## Oryza sativa OsNADPH-1, NADPH oxidoreductase [Q7XUK3]

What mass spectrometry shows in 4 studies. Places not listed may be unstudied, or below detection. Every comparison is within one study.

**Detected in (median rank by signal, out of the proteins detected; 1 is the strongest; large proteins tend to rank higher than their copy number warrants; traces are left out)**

• seedling: no. 320 of 4200 (1 study)
• leaf: no. 1200 of 8200 (2 studies, 760 to 1600)
• shoot: no. 1600 of 4300 (1 study)
• shoot (Oryza sativa with Rhizoctonia solani): no. 1700 of 4300 (1 study)